**LLGL2, LLGL scribble cell polarity complex component 2, Bos taurus**

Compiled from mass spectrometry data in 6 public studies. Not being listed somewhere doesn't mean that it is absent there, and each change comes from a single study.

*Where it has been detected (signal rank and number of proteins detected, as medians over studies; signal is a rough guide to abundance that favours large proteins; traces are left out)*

* kidney | rank 1100 of 5200 (1 study)
* 8-12 cell embryo | rank 760 of 1600 (1 study)
* 4-6 cell embryo | rank 850 of 1600 (1 study)
* embryo | rank 940 of 1700 (1 study)
* rumen epithelium | rank 1400 of 3000 (1 study)
* blastocyst | rank 1600 of 2300 (1 study)
* anterior pituitary | rank 2500 of 3800 (1 study)